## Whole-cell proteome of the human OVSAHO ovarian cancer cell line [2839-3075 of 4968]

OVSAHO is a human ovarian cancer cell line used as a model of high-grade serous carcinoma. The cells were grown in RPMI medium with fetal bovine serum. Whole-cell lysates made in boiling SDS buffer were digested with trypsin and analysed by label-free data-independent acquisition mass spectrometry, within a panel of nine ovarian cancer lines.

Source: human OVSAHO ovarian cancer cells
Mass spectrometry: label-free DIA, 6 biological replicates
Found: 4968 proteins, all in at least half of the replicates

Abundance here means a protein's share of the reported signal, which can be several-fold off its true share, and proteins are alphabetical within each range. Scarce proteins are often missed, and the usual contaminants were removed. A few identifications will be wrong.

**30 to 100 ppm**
Mth938 domain-containing protein (AAMDC)
Angio-associated migratory cell protein (AAMP)
Actin, aortic smooth muscle (ACTA2/ACTG2)
Ferroptosis suppressor protein 1 (AIFM2)
Androgen-induced gene 1 protein (AIG1)
Dol-P-Man:Man(5)GlcNAc(2)-PP-Dol alpha-1,3-mannosyltransferase (ALG3)
Anaphase-promoting complex subunit 4 (ANAPC4)
Rabankyrin-5 (ANKFY1)
Armadillo repeat-containing protein 6 (ARMC6)
Armadillo repeat-containing protein 8 (ARMC8)
Argininosuccinate lyase (ASL)
Isoaspartyl peptidase/L-asparaginase (ASRGL1)
Plasma membrane calcium-transporting ATPase 4 (ATP2B4)
Renin receptor (ATP6AP2)
Methylglutaconyl-CoA hydratase, mitochondrial (AUH)
B-cell CLL/lymphoma 7 protein family member C (BCL7C)
Ribosome biogenesis protein BRX1 homolog (BRIX1)
Seipin (BSCL2)
Protein BUD31 homolog (BUD31)
Uncharacterized protein C1orf122 (C1orf122)
UPF0488 protein C8orf33 (C8orf33)
Caspase-8 (CASP8)
Coiled-coil domain-containing protein 93 (CCDC93)
CD59 glycoprotein (CD59)
Cadherin-2 (CDH2)
Cyclin-dependent kinase 2 (CDK2)
Centrosomal protein of 55 kDa (CEP55)
CGG triplet repeat-binding protein 1 (CGGBP1)
Cytosolic iron-sulfur assembly component 2B (CIAO2B)
CLIP-associating protein 2 (CLASP2)
Bis(monoacylglycero)phosphate synthase CLN5 (CLN5)
CCR4-NOT transcription complex subunit 2 (CNOT2)
Cytochrome c oxidase assembly factor 6 homolog (COA6)
COMM domain-containing protein 10 (COMMD10)
Protein crumbs homolog 2 (CRB2)
Cathepsin Z (CTSZ)
Cullin-4B (CUL4B)
DDB1- and CUL4-associated factor 7 (DCAF7)
Dephospho-CoA kinase domain-containing protein (DCAKD)
dCTP pyrophosphatase 1 (DCTPP1)
Protein diaphanous homolog 2 (DIAPH2)
Distal membrane-arm assembly complex protein 1 (DMAC1)
DNA methyltransferase 1-associated protein 1 (DMAP1)
Dynein axonemal assembly factor 5 (DNAAF5)
DnaJ homolog subfamily B member 12 (DNAJB12)
Dedicator of cytokinesis protein 1 (DOCK1)
Zinc finger protein ubi-d4 (DPF2)
Nondiscriminating glutamyl-tRNA synthetase EARS2, mitochondrial (EARS2)
Polycomb protein EED (EED)
Translation initiation factor eIF2B subunit beta (EIF2B2)
Echinoderm microtubule-associated protein-like 2 (EML2)
Epidermal growth factor receptor substrate 15 (EPS15)
Epidermal growth factor receptor kinase substrate 8-like protein 1 (EPS8L1)
ELKS/Rab6-interacting/CAST family member 1 (ERC1)
Erlin-1 (ERLIN1)
Exocyst complex component 3 (EXOC3)
Exostosin-like 2 (EXTL2)
Protein NOXP20 (FAM114A1)
F-box/LRR-repeat protein 12 (FBXL12)
Protein farnesyltransferase/geranylgeranyltransferase type-1 subunit alpha (FNTA)
Protein FRG1 (FRG1)
Fibronectin type III and SPRY domain-containing protein 1 (FSD1)
Ras GTPase-activating protein-binding protein 2 (G3BP2)
N-acetylgalactosaminyltransferase 7 (GALNT7)
Glutamyl-tRNA(Gln) amidotransferase subunit B, mitochondrial (GATB)
Glomulin (GLMN)
Guanine nucleotide-binding protein subunit alpha-11 (GNA11)
Guanine nucleotide-binding protein G(q) subunit alpha (GNAQ)
Bifunctional UDP-N-acetylglucosamine 2-epimerase/N-acetylmannosamine kinase (GNE)
Golgin subfamily A member 2 (GOLGA2)
Golgi integral membrane protein 4 (GOLIM4)
Golgi-associated PDZ and coiled-coil motif-containing protein (GOPC)
GPN-loop GTPase 1 (GPN1)
Golgi pH regulator A (GPR89A/GPR89B)
G2 and S phase-expressed protein 1 (GTSE1)
HBS1-like protein (HBS1L)
Histone deacetylase 2 (HDAC2)
E3 ubiquitin-protein ligase HECTD1 (HECTD1)
Heterogeneous nuclear ribonucleoprotein L-like (HNRNPLL)
Homer protein homolog 3 (HOMER3)
HCLS1-binding protein 3 (HS1BP3)
Serine protease HTRA2, mitochondrial (HTRA2)
Iron-sulfur cluster assembly factor IBA57, mitochondrial (IBA57)
Protein-S-isoprenylcysteine O-methyltransferase (ICMT)
Gamma-interferon-inducible protein 16 (IFI16)
Integrin-linked kinase-associated serine/threonine phosphatase 2C (ILKAP)
U3 small nucleolar ribonucleoprotein protein IMP4 (IMP4)
Integrator complex subunit 1 (INTS1)
Integrator complex subunit 13 (INTS13)
Integrator complex subunit 3 (INTS3)
Importin-8 (IPO8)
IST1 homolog (IST1)
KH domain-containing, RNA-binding, signal transduction-associated protein 3 (KHDRBS3)
Kinesin light chain 2 (KLC2)
Protein KRBA1 (KRBA1)
LanC-like protein 2 (LANCL2)
LIM and cysteine-rich domains protein 1 (LMCD1)
LIM domain only protein 7 (LMO7)
Protein LSM12 (LSM12)
Acyl-protein thioesterase 2 (LYPLA2)
LYR motif-containing protein 4 (LYRM4)
Endoplasmic reticulum mannosyl-oligosaccharide 1,2-alpha-mannosidase (MAN1B1)
Mapk-regulated corepressor-interacting protein 1 (MCRIP1)
Methionine aminopeptidase 1 (METAP1)
eEF1A lysine and N-terminal methyltransferase (METTL13)
Mitofusin-2 (MFN2)
Alpha-1,3-mannosyl-glycoprotein 2-beta-N-acetylglucosaminyltransferase (MGAT1)
Melanoma inhibitory activity protein 2 (MIA2)
Corrinoid adenosyltransferase MMAB (MMAB)
Mannose-P-dolichol utilization defect 1 protein (MPDU1)
rRNA methyltransferase 3, mitochondrial (MRM3)
Small ribosomal subunit protein mS33 (MRPS33)
NADH-ubiquinone oxidoreductase chain 5 (MT-ND5)
Transcription termination factor 3, mitochondrial (MTERF3)
Myotubularin (MTM1)
Diphosphomevalonate decarboxylase (MVD)
Matrix-remodeling-associated protein 7 (MXRA7)
Unconventional myosin-XVIIIa (MYO18A)
N-alpha-acetyltransferase 10 (NAA10)
NADH dehydrogenase [ubiquinone] 1 alpha subcomplex assembly factor 4 (NDUFAF4)
Serine/threonine-protein kinase Nek9 (NEK9)
NFU1 iron-sulfur cluster scaffold homolog, mitochondrial (NFU1)
Na(+)/H(+) exchange regulatory cofactor NHE-RF2 (NHERF2)
NHS-like protein 3 (NHSL3)
Nucleolar complex protein 3 homolog (NOC3L)
Nucleolar protein 10 (NOL10)
NPC intracellular cholesterol transporter 1 (NPC1)
5'-nucleotidase domain-containing protein 1 (NT5DC1)
NEDD8 ultimate buster 1 (NUB1)
Cytosolic Fe-S cluster assembly factor NUBP2 (NUBP2)
Tudor-interacting repair regulator protein (NUDT16L1)
Nucleoporin Nup43 (NUP43)
Oxysterol-binding protein-related protein 9 (OSBPL9)
Ubiquitin thioesterase otulin (OTULIN)
Mitochondrial inner membrane protein OXA1L (OXA1L)
Phosphofurin acidic cluster sorting protein 1 (PACS1)
Protein PALS1 (PALS1)
Protein mono-ADP-ribosyltransferase PARP14 (PARP14)
Phosducin-like protein (PDCL)
Pyruvate dehydrogenase protein X component, mitochondrial (PDHX)
Sister chromatid cohesion protein PDS5 homolog A (PDS5A)
6-phosphofructo-2-kinase/fructose-2,6-bisphosphatase 2 (PFKFB2)
Phosphoinositide 3-kinase regulatory subunit 4 (PIK3R4)
Plakophilin-2 (PKP2)
Protein O-glucosyltransferase 2 (POGLUT2)
DNA-directed RNA polymerase I subunit RPA1 (POLR1A)
DNA-directed RNA polymerase I subunit RPA43 (POLR1F)
Peptidyl-prolyl cis-trans isomerase E (PPIE)
Serine/threonine-protein phosphatase 2A 65 kDa regulatory subunit A beta isoform (PPP2R1B)
Serine/threonine-protein phosphatase 6 regulatory subunit 1 (PPP6R1)
Lysosomal Pro-X carboxypeptidase (PRCP)
Prolyl endopeptidase-like (PREPL)
5'-AMP-activated protein kinase catalytic subunit alpha-2 (PRKAA2/PRKAA1)
Tyrosine-protein phosphatase non-receptor type 12 (PTPN12)
Receptor-type tyrosine-protein phosphatase alpha (PTPRA)
Receptor-type tyrosine-protein phosphatase eta (PTPRJ)
6-pyruvoyl tetrahydrobiopterin synthase (PTS)
Queuosine 5'-phosphate N-glycosylase/hydrolase (QNG1)
Glutaminyl-peptide cyclotransferase-like protein (QPCTL)
Ras-related protein Rab-22A (RAB22A)
Ras-related protein Rab-24 (RAB24)
Ras-related protein Rab-32 (RAB32)
Rab9 effector protein with kelch motifs (RABEPK)
Rab GTPase-activating protein 1-like (RABGAP1L)
Double-strand-break repair protein rad21 homolog (RAD21)
Ras-related protein Rap-1A (RAP1A)
Ras GTPase-activating protein 1 (RASA1)
RCC1-like G exchanging factor-like protein (RCC1L)
Replication factor C subunit 3 (RFC3)
Mitochondrial Rho GTPase 1 (RHOT1)
E3 ubiquitin-protein ligase RNF181 (RNF181)
Small ribosomal subunit protein uS19 (RPS15)
Ribosomal RNA-processing protein 8 (RRP8)
Secretory carrier-associated membrane protein 1 (SCAMP1)
Protein SCO1 homolog, mitochondrial (SCO1)
Secernin-2 (SCRN2)
Syndecan-4 (SDC4)
SH3 domain-containing kinase-binding protein 1 (SH3KBP1)
Nucleotide exchange factor SIL1 (SIL1)
Paired amphipathic helix protein Sin3a (SIN3A)
Superkiller complex protein 2 (SKIC2)
Superkiller complex protein 8 (SKIC8)
Proton-coupled zinc antiporter SLC30A9, mitochondrial (SLC30A9)
Sodium-dependent phosphate transport protein 2B (SLC34A2)
Choline transporter-like protein 1 (SLC44A1)
STE20-like serine/threonine-protein kinase (SLK)
Mothers against decapentaplegic homolog 4 (SMAD4)
Stromal membrane-associated protein 2 (SMAP2)
Synaptosomal-associated protein 29 (SNAP29)
Beta-1-syntrophin (SNTB1)
Maspardin (SPG21)
Steroid receptor RNA activator 1 (SRA1)
Splicing regulatory glutamine/lysine-rich protein 1 (SREK1)
Protein phosphatase Slingshot homolog 3 (SSH3)
Double-stranded RNA-binding protein Staufen homolog 2 (STAU2)
Dolichyl-diphosphooligosaccharide--protein glycosyltransferase subunit STT3B (STT3B)
Switch-associated protein 70 (SWAP70)
Rho GTPase-activating protein SYDE1 (SYDE1)
Synaptojanin-2-binding protein (SYNJ2BP)
Antigen peptide transporter 1 (TAP1)
tRNA (guanosine(18)-2'-O)-methyltransferase TARBP1 (TARBP1)
THO complex subunit 6 (THOC6)
Triokinase/FMN cyclase (TKFC)
Translation machinery-associated protein 16 (TMA16)
BOS complex subunit TMEM147 (TMEM147)
Transmembrane protein 192 (TMEM192)
Transmembrane protein 214 (TMEM214)
Tropomodulin-1 (TMOD1)
Transmembrane and ubiquitin-like domain-containing protein 1 (TMUB1)
Target of EGR1 protein 1 (TOE1)
Tripartite motif-containing protein 29 (TRIM29)
E3 ubiquitin-protein ligase TRIM38 (TRIM38)
Thyroid receptor-interacting protein 11 (TRIP11)
tRNA (adenine(58)-N(1))-methyltransferase non-catalytic subunit TRM6 (TRMT6)
Ubiquitin-conjugating enzyme E2 G2 (UBE2G2)
Ubiquilin-1 (UBQLN1)
U3 small nucleolar RNA-associated protein 14 homolog A (UTP14A)
Vam6/Vps39-like protein (VPS39)
Vacuolar protein sorting-associated protein 4B (VPS4B)
Serine/threonine-protein kinase VRK1 (VRK1)
WD repeat-containing protein 55 (WDR55)
WD repeat-containing protein 74 (WDR74)
WAS/WASL-interacting protein family member 2 (WIPF2)
E3 ubiquitin-protein ligase XIAP (XIAP)
Solute carrier family 53 member 1 (XPR1)
Protein YIPF5 (YIPF5)
Zinc finger CCHC domain-containing protein 8 (ZCCHC8)
Palmitoyltransferase ZDHHC13 (ZDHHC13)
Zinc finger protein 148 (ZNF148)
Zinc finger protein ZPR1 (ZPR1)

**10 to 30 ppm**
Rho GTPase-activating protein 5 (ARHGAP5)
cAMP-regulated phosphoprotein 19 (ARPP19)
Uncharacterized protein C9orf50 (C9orf50)
Evolutionarily conserved signaling intermediate in Toll pathway, mitochondrial (ECSIT)
Unconventional myosin-Vb (MYO5B)
RNA-binding protein PNO1 (PNO1)
TRIO and F-actin-binding protein (TRIOBP)